# Septin-8 (SEPT8), Homo sapiens [A6NMH6]

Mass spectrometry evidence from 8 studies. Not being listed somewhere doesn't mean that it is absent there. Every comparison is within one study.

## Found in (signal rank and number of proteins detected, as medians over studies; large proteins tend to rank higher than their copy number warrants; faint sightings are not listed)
- retina [rank 380 of 2100 (1 study)]
- CHME3 cells [rank 1500 of 3800 (1 study)]
- T24 cells [rank 2400 of 5700 (1 study)]
- bone marrow mesenchymal stem cells [rank 2900 of 7100 (1 study)]
- osteoblasts [rank 3400 of 7100 (1 study)]
- AML cells [rank 3500 of 5700 (1 study)]
- osteosarcoma cells [rank 4000 of 7100 (1 study)]
- giant cell tumor of bone cells [rank 4000 of 7000 (1 study)]
- LM2 cells [rank 4900 of 7400 (1 study)]

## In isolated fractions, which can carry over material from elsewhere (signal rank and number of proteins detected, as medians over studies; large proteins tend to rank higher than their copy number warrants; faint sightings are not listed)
- retina, extracellular vesicles [rank 220 of 1300 (1 study)]

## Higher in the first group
- human Ff-I01 iPSCs differentiated into hepatocyte-like cells in 2D culture; day 9 of differentiation vs day 0 iPSCs: 1.9x (n=3)
- human Ff-I01 iPSCs differentiated into hepatocyte-like cells in 2D culture; day 11 of differentiation vs day 0 iPSCs: 2.6x (n=3)
- human Ff-I01 iPSCs differentiated into hepatocyte-like cells in 2D culture; day 13 of differentiation vs day 0 iPSCs: 2.5x (n=3)
- human Ff-I01 iPSCs differentiated into hepatocyte-like cells in 2D culture; day 17 of differentiation vs day 0 iPSCs: 4.4x (n=2)
- human Ff-I01 iPSCs differentiated into hepatocyte-like cells in 2D culture; day 21 of differentiation vs day 0 iPSCs: 4.4x (n=3)

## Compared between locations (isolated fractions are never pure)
- Homo sapiens CD4+ T cells; nucleus vs cytosol, resting cells: 3.9x lower (n=3)
- Homo sapiens CD4+ T cells; membrane/organelle fraction vs cytosol, resting cells: 2.9x lower (n=3)